Title: NP_999423.2 cAMP-dependent protein kinase type II-alpha regulatory subunit in Sus scrofa

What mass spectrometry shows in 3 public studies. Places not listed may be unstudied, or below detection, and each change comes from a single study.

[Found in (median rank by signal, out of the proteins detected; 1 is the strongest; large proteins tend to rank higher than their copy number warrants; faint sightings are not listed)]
• heart  #350 of 1300 (2 studies, 250 to 460)
• skeletal muscle  #520 of 1800 (2 studies, 500 to 530)
• skeletal muscle (thigh)  #520 of 1700 (1 study)
• skeletal muscle (upper arm)  #530 of 1600 (1 study)
• biceps femoris muscle  #410 of 910 (1 study)
• triceps brachii muscle  #440 of 950 (1 study)
• muscle satellite cells  #1100 of 2700 (1 study)